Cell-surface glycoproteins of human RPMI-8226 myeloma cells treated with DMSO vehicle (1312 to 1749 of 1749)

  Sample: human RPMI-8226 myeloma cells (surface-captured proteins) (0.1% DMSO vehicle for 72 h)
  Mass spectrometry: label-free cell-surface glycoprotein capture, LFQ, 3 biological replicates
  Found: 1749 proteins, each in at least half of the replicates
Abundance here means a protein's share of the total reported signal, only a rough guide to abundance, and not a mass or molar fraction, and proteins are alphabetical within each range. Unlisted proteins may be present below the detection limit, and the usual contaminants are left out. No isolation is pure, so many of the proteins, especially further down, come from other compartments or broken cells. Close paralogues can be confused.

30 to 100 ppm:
  AARS2 (Alanine--tRNA ligase, mitochondrial)
  ABCB7 (Iron-sulfur clusters transporter ABCB7, mitochondrial)
  ACAD9 (Complex I assembly factor ACAD9, mitochondrial)
  ACSS1 (Acetyl-coenzyme A synthetase 2-like, mitochondrial)
  ACTR2 (Actin-related protein 2)
  ALDH16A1 (Aldehyde dehydrogenase family 16 member A1)
  ALDH1L2 (Mitochondrial 10-formyltetrahydrofolate dehydrogenase)
  APEX1 (DNA repair nuclease/redox regulator APEX1)
  APOL2 (Apolipoprotein L2)
  ARID2 (AT-rich interactive domain-containing protein 2)
  ARL6IP4 (ADP-ribosylation factor-like protein 6-interacting protein 4)
  ARL8B (ADP-ribosylation factor-like protein 8B)
  ATAD1 (Outer mitochondrial transmembrane helix translocase)
  ATP5IF1 (ATPase inhibitor, mitochondrial)
  ATXN10 (Ataxin-10)
  AURKB (Aurora kinase B)
  BLM (RecQ-like DNA helicase BLM)
  BRD2 (Bromodomain-containing protein 2)
  C2CD5 (C2 domain-containing protein 5)
  CBR1 (Carbonyl reductase [NADPH] 1)
  CD53 (Leukocyte surface antigen CD53)
  CDC73 (Parafibromin)
  CDK11A/CDK11B (Cyclin-dependent kinase 11A)
  CMPK1 (UMP-CMP kinase)
  CNPY3 (Protein canopy homolog 3)
  COPS6 (COP9 signalosome complex subunit 6)
  CPNE1 (Copine-1)
  CPSF1 (Cleavage and polyadenylation specificity factor subunit 1)
  DENND4A (C-myc promoter-binding protein)
  DHX29 (ATP-dependent RNA helicase DHX29)
  DIDO1 (Death-inducer obliterator 1)
  DMD (Dystrophin)
  DPP7 (Dipeptidyl peptidase 2)
  EEF1E1 (Eukaryotic translation elongation factor 1 epsilon-1)
  EIF2B4 (Translation initiation factor eIF2B subunit delta)
  EIF3H (Eukaryotic translation initiation factor 3 subunit H)
  ELFN2 (Protein phosphatase 1 regulatory subunit 29)
  EMC2 (ER membrane protein complex subunit 2)
  ENPP4 (Bis(5'-adenosyl)-triphosphatase ENPP4)
  ESYT2 (Extended synaptotagmin-2)
  FADS2 (Acyl-CoA 6-desaturase)
  FAR1 (Fatty acyl-CoA reductase 1)
  FASTKD5 (FAST kinase domain-containing protein 5, mitochondrial)
  FKBP11 (Peptidyl-prolyl cis-trans isomerase FKBP11)
  FKBP8 (Peptidyl-prolyl cis-trans isomerase FKBP8)
  G3BP2 (Ras GTPase-activating protein-binding protein 2)
  GAGE13/GAGE2D/GAGE2A/… (G antigen 13)
  GATM (Glycine amidinotransferase, mitochondrial)
  GBA1 (Lysosomal acid glucosylceramidase)
  GLYR1 (Cytokine-like nuclear factor N-PAC)
  GOLGB1 (Golgin subfamily B member 1)
  GPAA1 (GPI-anchor transamidase component GPAA1)
  GPR107 (Protein GPR107)
  GRPEL1 (GrpE protein homolog 1, mitochondrial)
  HDGFL2 (Hepatoma-derived growth factor-related protein 2)
  HNRNPDL (Heterogeneous nuclear ribonucleoprotein D-like)
  HS2ST1 (Heparan sulfate 2-O-sulfotransferase 1)
  HSD17B12 (Very-long-chain 3-oxoacyl-CoA reductase)
  IDH3G (Isocitrate dehydrogenase [NAD] subunit gamma, mitochondrial)
  IKZF3 (Zinc finger protein Aiolos)
  IRF2BP2 (Interferon regulatory factor 2-binding protein 2)
  ITCH (E3 ubiquitin-protein ligase Itchy homolog)
  JCHAIN (Immunoglobulin J chain)
  KIF11 (Kinesin-like protein KIF11)
  KIF2A (Kinesin-like protein KIF2A)
  KIF4A/KIF4B (Chromosome-associated kinesin KIF4A)
  KIFC1 (Kinesin-like protein KIFC1)
  KPNA3 (Importin subunit alpha-4)
  LASP1 (LIM and SH3 domain protein 1)
  LCLAT1 (Lysocardiolipin acyltransferase 1)
  LGMN (Legumain)
  M6PR (Cation-dependent mannose-6-phosphate receptor)
  MAGOH/MAGOHB (Protein mago nashi homolog)
  MAP2K2 (Dual specificity mitogen-activated protein kinase kinase 2)
  MARCKS (Myristoylated alanine-rich C-kinase substrate)
  MGAT5 (Alpha-1,6-mannosylglycoprotein 6-beta-N-acetylglucosaminyltransferase A)
  MIA2 (Melanoma inhibitory activity protein 2)
  MLEC (Malectin)
  MRPL37 (Large ribosomal subunit protein mL37)
  MRPL41 (Large ribosomal subunit protein mL41)
  MRPL46 (Large ribosomal subunit protein mL46)
  MRPS24 (Small ribosomal subunit protein uS3m)
  MRPS26 (Small ribosomal subunit protein mS26)
  MYDGF (Myeloid-derived growth factor)
  NAA10 (N-alpha-acetyltransferase 10)
  NCBP1 (Nuclear cap-binding protein subunit 1)
  NCEH1 (Neutral cholesterol ester hydrolase 1)
  NDUFA4 (Cytochrome c oxidase subunit NDUFA4)
  NDUFAF4 (NADH dehydrogenase [ubiquinone] 1 alpha subcomplex assembly factor 4)
  NLRP2/NLRP7 (NACHT, LRR and PYD domains-containing protein 2)
  NOP53 (Ribosome biogenesis protein NOP53)
  NSUN4 (5-cytosine rRNA methyltransferase NSUN4)
  PCMTD1 (Protein-L-isoaspartate O-methyltransferase domain-containing protein 1)
  PDLIM5 (PDZ and LIM domain protein 5)
  PGRMC2 (Membrane-associated progesterone receptor component 2)
  PKP2 (Plakophilin-2)
  PLOD1 (Procollagen-lysine,2-oxoglutarate 5-dioxygenase 1)
  PML (Protein PML)
  POLA1 (DNA polymerase alpha catalytic subunit)
  POLR2H (DNA-directed RNA polymerases I, II, and III subunit RPABC3)
  POP1 (Ribonucleases P/MRP protein subunit POP1)
  PPP1R12A (Protein phosphatase 1 regulatory subunit 12A)
  PPP2CA/PPP2CB (Serine/threonine-protein phosphatase 2A catalytic subunit alpha isoform)
  PSMB1 (Proteasome subunit beta type-1)
  PSME1 (Proteasome activator complex subunit 1)
  PTPN11 (Tyrosine-protein phosphatase non-receptor type 11)
  PTPRC (Receptor-type tyrosine-protein phosphatase C)
  PTRH2 (Peptidyl-tRNA hydrolase 2, mitochondrial)
  RELA (Transcription factor p65)
  RFC5 (Replication factor C subunit 5)
  RIF1 (Telomere-associated protein RIF1)
  RNF40 (E3 ubiquitin-protein ligase BRE1B)
  RO60 (RNA-binding protein RO60)
  RTF1 (RNA polymerase-associated protein RTF1 homolog)
  RTRAF (RNA transcription, translation and transport factor protein)
  SEMA4A (Semaphorin-4A)
  SEPTIN7 (Septin-7)
  SF3B4 (Splicing factor 3B subunit 4)
  SKIC2 (Superkiller complex protein 2)
  SLC19A1 (Reduced folate transporter)
  SLC20A1 (Sodium-dependent phosphate transporter 1)
  SLC25A24 (Mitochondrial adenyl nucleotide antiporter SLC25A24)
  SLC35B2 (Adenosine 3'-phospho 5'-phosphosulfate transporter 1)
  SLCO4A1 (Solute carrier organic anion transporter family member 4A1)
  SMARCC1 (SWI/SNF complex subunit SMARCC1)
  SNAP23 (Synaptosomal-associated protein 23)
  SNX1 (Sorting nexin-1)
  SORD (Sorbitol dehydrogenase)
  SPCS2 (Signal peptidase complex subunit 2)
  SRSF9 (Serine/arginine-rich splicing factor 9)
  STXBP2 (Syntaxin-binding protein 2)
  SUB1 (Activated RNA polymerase II transcriptional coactivator p15)
  TGOLN2 (Trans-Golgi network integral membrane protein 2)
  THOC1 (THO complex subunit 1)
  THOC7 (THO complex subunit 7)
  TLE3 (Transducin-like enhancer protein 3)
  TMCO1 (Calcium load-activated calcium channel)
  TMX2 (Thioredoxin-related transmembrane protein 2)
  TNFRSF8 (Tumor necrosis factor receptor superfamily member 8)
  TOE1 (Target of EGR1 protein 1)
  TOR1AIP2 (Torsin-1A-interacting protein 2)
  TOR1B (Torsin-1B)
  TPI1 (Triosephosphate isomerase)
  TPM4 (Tropomyosin alpha-4 chain)
  TRMT10C (tRNA methyltransferase 10 homolog C)
  TTC1 (Tetratricopeptide repeat protein 1)
  UBAP2L (Ubiquitin-associated protein 2-like)
  UHRF1 (E3 ubiquitin-protein ligase UHRF1)
  UTP11 (Probable U3 small nucleolar RNA-associated protein 11)
  WRNIP1 (ATPase WRNIP1)

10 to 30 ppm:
  AASDHPPT (L-aminoadipate-semialdehyde dehydrogenase-phosphopantetheinyl transferase)
  ABCD3 (ATP-binding cassette sub-family D member 3)
  ABCF3 (ATP-binding cassette sub-family F member 3)
  ACSL1 (Long-chain-fatty-acid--CoA ligase 1)
  ACTL6A (Actin-like protein 6A)
  ADSL (Adenylosuccinate lyase)
  ANP32B (Acidic leucine-rich nuclear phosphoprotein 32 family member B)
  AP3S1 (AP-3 complex subunit sigma-1)
  ATP2C1 (Calcium-transporting ATPase type 2C member 1)
  ATP6V1H (V-type proton ATPase subunit H)
  BMS1 (Ribosome biogenesis protein BMS1 homolog)
  CASK (Peripheral plasma membrane protein CASK)
  CAV1/CAV3 (Caveolin-1)
  CCM2 (Cerebral cavernous malformations 2 protein)
  CCPG1 (Cell cycle progression protein 1)
  CD2BP2 (CD2 antigen cytoplasmic tail-binding protein 2)
  CDK9 (Cyclin-dependent kinase 9)
  CDKN2AIP (CDKN2A-interacting protein)
  CHID1 (Chitinase domain-containing protein 1)
  CHMP4B (Charged multivesicular body protein 4b)
  CHTOP (Chromatin target of PRMT1 protein)
  CLCC1 (Chloride channel CLIC-like protein 1)
  CLIC4 (Chloride intracellular channel protein 4)
  CLN6 (Ceroid-lipofuscinosis neuronal protein 6)
  CMSS1 (Protein CMSS1)
  CMYA5 (Cardiomyopathy-associated protein 5)
  CNDP2 (Cytosolic non-specific dipeptidase)
  COPG2 (Coatomer subunit gamma-2)
  CUL4B (Cullin-4B)
  CXCR4 (C-X-C chemokine receptor type 4)
  DARS2 (Aspartate--tRNA ligase, mitochondrial)
  DBT (Lipoamide acyltransferase component of branched-chain alpha-keto acid dehydrogenase complex, mitochondrial)
  DCPS (m7GpppX diphosphatase)
  DDX20 (Probable ATP-dependent RNA helicase DDX20)
  DDX31 (ATP-dependent DNA helicase DDX31)
  DDX56 (Probable ATP-dependent RNA helicase DDX56)
  DECR2 (Peroxisomal 2,4-dienoyl-CoA reductase [(3E)-enoyl-CoA-producing])
  DIS3 (Exosome complex exonuclease RRP44)
  DNAJB1 (DnaJ homolog subfamily B member 1)
  DNAJC1 (DnaJ homolog subfamily C member 1)
  DNM3/DNM2 (Dynamin-3)
  DTNA/DTNB (Dystrobrevin alpha)
  DYNC1I2 (Cytoplasmic dynein 1 intermediate chain 2)
  EARS2 (Nondiscriminating glutamyl-tRNA synthetase EARS2, mitochondrial)
  EED (Polycomb protein EED)
  EIF4H (Eukaryotic translation initiation factor 4H)
  ELAC2 (Zinc phosphodiesterase ELAC protein 2)
  ELFN1 (Protein ELFN1)
  EML3 (Echinoderm microtubule-associated protein-like 3)
  EXOC2 (Exocyst complex component 2)
  EXOSC10 (Exosome complex component 10)
  EXOSC6 (Exosome complex component MTR3)
  EZR (Ezrin)
  FAHD1 (Oxaloacetate tautomerase FAHD1, mitochondrial)
  FAM171A2 (Protein FAM171A2)
  FAM20B (Glycosaminoglycan xylosylkinase)
  FAM98A (Protein FAM98A)
  FECH (Ferrochelatase, mitochondrial)
  FKBP4 (Peptidyl-prolyl cis-trans isomerase FKBP4)
  FN3KRP (Ketosamine-3-kinase)
  FOXK1 (Forkhead box protein K1)
  GATAD2A (Transcriptional repressor p66-alpha)
  GDE1 (Glycerophosphodiester phosphodiesterase 1)
  GET3 (ATPase GET3)
  GHDC (GH3 domain-containing protein)
  GK/GK3 (Glycerol kinase)
  GPATCH8 (G patch domain-containing protein 8)
  GPHN (Gephyrin)
  GPS1 (COP9 signalosome complex subunit 1)
  HDGF (Hepatoma-derived growth factor)
  HMGB2 (High mobility group protein B2)
  HMMR (Hyaluronan mediated motility receptor)
  HNRNPLL (Heterogeneous nuclear ribonucleoprotein L-like)
  HSD17B8 ((3R)-3-hydroxyacyl-CoA dehydrogenase)
  IGF2BP2 (Insulin-like growth factor 2 mRNA-binding protein 2)
  ILVBL (2-hydroxyacyl-CoA lyase 2)
  INCENP (Inner centromere protein)
  INF2 (Inverted formin-2)
  INTS3 (Integrator complex subunit 3)
  IPO11 (Importin-11)
  ITGA3 (Integrin alpha-3)
  KNTC1 (Kinetochore-associated protein 1)
  LAMP2 (Lysosome-associated membrane glycoprotein 2)
  LAP3 (Cytosol aminopeptidase)
  LARP4 (La-related protein 4)
  LEMD3 (Inner nuclear membrane protein Man1)
  LMF2 (Lipase maturation factor 2)
  LRPAP1 (Alpha-2-macroglobulin receptor-associated protein)
  LSG1 (Large subunit GTPase 1 homolog)
  LYPLA2 (Acyl-protein thioesterase 2)
  MACF1 (Microtubule-actin cross-linking factor 1, isoforms 1/2/3/4/5)
  MAP2K3/MAP2K6 (Dual specificity mitogen-activated protein kinase kinase 3)
  MAPK3 (Mitogen-activated protein kinase 3)
  MAPRE1 (Microtubule-associated protein RP/EB family member 1)
  MCUR1 (Mitochondrial calcium uniporter regulator 1)
  MEPCE (7SK snRNA methylphosphate capping enzyme)
  METAP1 (Methionine aminopeptidase 1)
  METAP2 (Methionine aminopeptidase 2)
  MGRN1 (E3 ubiquitin-protein ligase MGRN1)
  MMGT1 (ER membrane protein complex subunit 5)
  MRPL2 (Large ribosomal subunit protein uL2m)
  MRPL22 (Large ribosomal subunit protein uL22m)
  MRPL30 (Large ribosomal subunit protein uL30m)
  MRPL47 (Large ribosomal subunit protein uL29m)
  MRPS18A (Large ribosomal subunit protein mL66)
  MRTO4 (mRNA turnover protein 4 homolog)
  MSTO1 (Protein misato homolog 1)
  MTX2 (Metaxin-2)
  MVP (Major vault protein)
  NAPA (Alpha-soluble NSF attachment protein)
  NDC1 (Nucleoporin NDC1)
  NDUFA8 (NADH dehydrogenase [ubiquinone] 1 alpha subcomplex subunit 8)
  NDUFB5 (NADH dehydrogenase [ubiquinone] 1 beta subcomplex subunit 5, mitochondrial)
  NKRF (NF-kappa-B-repressing factor)
  NME3 (Nucleoside diphosphate kinase 3)
  NOC3L (Nucleolar complex protein 3 homolog)
  NOL6 (Nucleolar protein 6)
  NSA2 (Ribosome biogenesis protein NSA2 homolog)
  NSUN5 (28S rRNA (cytosine-C(5))-methyltransferase)
  NUP88 (Nuclear pore complex protein Nup88)
  OCLN (Occludin)
  OXSR1 (Serine/threonine-protein kinase OSR1)
  PAK1IP1 (p21-activated protein kinase-interacting protein 1)
  PAXBP1 (PAX3- and PAX7-binding protein 1)
  PCDH1 (Protocadherin-1)
  PDCD4 (Programmed cell death protein 4)
  PDHX (Pyruvate dehydrogenase protein X component, mitochondrial)
  PEG10 (Retrotransposon-derived protein PEG10)
  PELO (Protein pelota homolog)
  PEX14 (Peroxisomal membrane protein PEX14)
  PHF3 (PHD finger protein 3)
  PIP4K2A (Phosphatidylinositol 5-phosphate 4-kinase type-2 alpha)
  PLD3 (5'-3' exonuclease PLD3)
  PLRG1 (Pleiotropic regulator 1)
  PNO1 (RNA-binding protein PNO1)
  PNPLA6 (Patatin-like phospholipase domain-containing protein 6)
  POFUT1 (GDP-fucose protein O-fucosyltransferase 1)
  POGZ (Pogo transposable element with ZNF domain)
  POLD3 (DNA polymerase delta subunit 3)
  POLDIP3 (Polymerase delta-interacting protein 3)
  PPP1R18 (Phostensin)
  PPP3CA (Protein phosphatase 3 catalytic subunit alpha)
  PPP6R1 (Serine/threonine-protein phosphatase 6 regulatory subunit 1)
  PRIM2 (DNA primase large subunit)
  PRKAA1 (5'-AMP-activated protein kinase catalytic subunit alpha-1)
  PRPF31 (U4/U6 small nuclear ribonucleoprotein Prp31)
  PRPF38B (Pre-mRNA-splicing factor 38B)
  PRPS2 (Ribose-phosphate pyrophosphokinase 2)
  PSMA3 (Proteasome subunit alpha type-3)
  PSMA4 (Proteasome subunit alpha type-4)
  PSMB5 (Proteasome subunit beta type-5)
  PSMB6 (Proteasome subunit beta type-6)
  PSPH (Phosphoserine phosphatase)
  PWP2 (Periodic tryptophan protein 2 homolog)
  RAB1B (Ras-related protein Rab-1B)
  RAD21 (Double-strand-break repair protein rad21 homolog)
  RAE1 (mRNA export factor RAE1)
  RAVER1 (Ribonucleoprotein PTB-binding 1)
  RB1 (Retinoblastoma-associated protein)
  RBM12 (RNA-binding protein 12)
  RBM22 (Pre-mRNA-splicing factor RBM22)
  RBM27 (RNA-binding protein 27)
  RBMX2 (RNA-binding motif protein, X-linked 2)
  RHOA (Transforming protein RhoA)
  RING1 (E3 ubiquitin-protein ligase RING1)
  RNPEP (Aminopeptidase B)
  RPRD1B (Regulation of nuclear pre-mRNA domain-containing protein 1B)
  RPRD2 (Regulation of nuclear pre-mRNA domain-containing protein 2)
  RRAS (Ras-related protein R-Ras)
  RRP15 (RRP15-like protein)
  RRP9 (U3 small nucleolar RNA-interacting protein 2)
  RUSF1 (RUS family member 1)
  S100A8 (Protein S100-A8)
  SAMD9 (Sterile alpha motif domain-containing protein 9)
  SAP18 (Histone deacetylase complex subunit SAP18)
  SARNP (SAP domain-containing ribonucleoprotein)
  SCAF11 (Protein SCAF11)
  SCO1 (Protein SCO1 homolog, mitochondrial)
  SCYL1 (N-terminal kinase-like protein)
  SEC16A (Protein transport protein Sec16A)
  SEMA7A (Semaphorin-7A)
  SEPTIN2 (Septin-2)
  SGPL1 (Sphingosine-1-phosphate lyase 1)
  SLC26A6 (Solute carrier family 26 member 6)
  SLC35E1 (Solute carrier family 35 member E1)
  SLC39A8 (Metal cation symporter ZIP8)
  SMCHD1 (Structural maintenance of chromosomes flexible hinge domain-containing protein 1)
  SNW1 (SNW domain-containing protein 1)
  SSB (Lupus La protein)
  STAU2 (Double-stranded RNA-binding protein Staufen homolog 2)
  STIM1 (Stromal interaction molecule 1)
  STK26 (Serine/threonine-protein kinase 26)
  STRAP (Serine-threonine kinase receptor-associated protein)
  STRBP (Spermatid perinuclear RNA-binding protein)
  STUB1 (E3 ubiquitin-protein ligase CHIP)
  SURF6 (Surfeit locus protein 6)
  SUZ12 (Polycomb protein SUZ12)
  TBC1D10B (TBC1 domain family member 10B)
  TERF2IP (Telomeric repeat-binding factor 2-interacting protein 1)
  TFB2M (Dimethyladenosine transferase 2, mitochondrial)
  TFIP11 (Tuftelin-interacting protein 11)
  THOC3 (THO complex subunit 3)
  TIMM50 (Mitochondrial import inner membrane translocase subunit TIM50)
  TM9SF2 (Transmembrane 9 superfamily member 2)
  TMED5 (Transmembrane emp24 domain-containing protein 5)
  TMEM109 (Voltage-gated monoatomic cation channel TMEM109)
  TMEM245 (Transmembrane protein 245)
  TNPO3 (Transportin-3)
  TOMM20 (Mitochondrial import receptor subunit TOM20 homolog)
  TRAM1 (Translocating chain-associated membrane protein 1)
  TRIM26 (Tripartite motif-containing protein 26)
  TRMT1 (tRNA (guanine(26)-N(2))-dimethyltransferase)
  TRMT1L (tRNA (guanine(27)-N(2))-dimethyltransferase)
  TSN (Translin)
  TSPO (Translocator protein)
  TXLNA (Alpha-taxilin)
  TXNDC12 (Thioredoxin domain-containing protein 12)
  UBL4A (Ubiquitin-like protein 4A)
  UGP2 (UTP--glucose-1-phosphate uridylyltransferase)
  UNC93B1 (Protein unc-93 homolog B1)
  USP9X (Ubiquitin carboxyl-terminal hydrolase 9X)
  UTP20 (Small subunit processome component 20 homolog)
  UTP4 (U3 small nucleolar RNA-associated protein 4 homolog)
  VPS29 (Vacuolar protein sorting-associated protein 29)
  WARS1 (Tryptophan--tRNA ligase, cytoplasmic)
  WDR26 (WD repeat-containing protein 26)
  WDR33 (pre-mRNA 3' end processing protein WDR33)
  WDR82 (WD repeat-containing protein 82)
  XPR1 (Solute carrier family 53 member 1)
  YTHDF2 (YTH domain-containing family protein 2)
  ZC3H18 (Zinc finger CCCH domain-containing protein 18)
  ZFR (Zinc finger RNA-binding protein)
  ZNRD2 (Protein ZNRD2)

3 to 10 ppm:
  ALDOC (Fructose-bisphosphate aldolase C)
  ARF5 (ADP-ribosylation factor 5)
  BAG2 (BAG family molecular chaperone regulator 2)
  CAP1 (Adenylyl cyclase-associated protein 1)
  CCNT1 (Cyclin-T1)
  CDS2 (Phosphatidate cytidylyltransferase 2)
  CLTB (Clathrin light chain B)
  COPS2 (COP9 signalosome complex subunit 2)
  CSTF3 (Cleavage stimulation factor subunit 3)
  CTCF/CTCFL (Transcriptional repressor CTCF)
  CXXC1 (CXXC-type zinc finger protein 1)
  DHX36 (ATP-dependent DNA/RNA helicase DHX36)
  DHX8 (ATP-dependent RNA helicase DHX8)
  DNTTIP2 (Deoxynucleotidyltransferase terminal-interacting protein 2)
  DUSP11 (RNA/RNP complex-1-interacting phosphatase)
  EXOC4 (Exocyst complex component 4)
  FAM114A2 (Protein FAM114A2)
  GPR108 (Protein GPR108)
  GPRIN3 (G protein-regulated inducer of neurite outgrowth 3)
  GTF2F1 (General transcription factor IIF subunit 1)
  GTF2F2 (General transcription factor IIF subunit 2)
  GTF3C2 (General transcription factor 3C polypeptide 2)
  ITFG1 (T-cell immunomodulatory protein)
  LYN (Tyrosine-protein kinase Lyn)
  MMAB (Corrinoid adenosyltransferase MMAB)
  MRE11 (Double-strand break repair protein MRE11)
  MRPS25 (Small ribosomal subunit protein mS25)
  NDUFB6 (NADH dehydrogenase [ubiquinone] 1 beta subcomplex subunit 6)
  NUCB2 (Nucleobindin-2)
  NXF1 (Nuclear RNA export factor 1)
  PMM2 (Phosphomannomutase 2)
  POP4 (Ribonuclease P protein subunit p29)
  PPID (Peptidyl-prolyl cis-trans isomerase D)
  PURB (Transcriptional regulator protein Pur-beta)
  RAD23B (UV excision repair protein RAD23 homolog B)
  RP9 (Retinitis pigmentosa 9 protein)
  RPF2 (Ribosome production factor 2 homolog)
  RTF2 (Replication termination factor 2)
  RUFY1 (RUN and FYVE domain-containing protein 1)
  SEC24B (Protein transport protein Sec24B)
  SEC62 (Translocation protein SEC62)
  SEPTIN6/SEPTIN11 (Septin-6)
  SPINT2 (Kunitz-type protease inhibitor 2)
  STK4/STK3 (Serine/threonine-protein kinase 4)
  STX11 (Syntaxin-11)
  TERF2 (Telomeric repeat-binding factor 2)
  TMED1 (Transmembrane emp24 domain-containing protein 1)
  UBE4A (Ubiquitin conjugation factor E4 A)
  UTP3 (Something about silencing protein 10)
  VAMP7 (Vesicle-associated membrane protein 7)
  WFS1 (Wolframin)
  XAB2 (Pre-mRNA-splicing factor SYF1)
  YLPM1 (YLP motif-containing protein 1)

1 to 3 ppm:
  KIF23 (Kinesin-like protein KIF23)
  NIPBL (Nipped-B-like protein)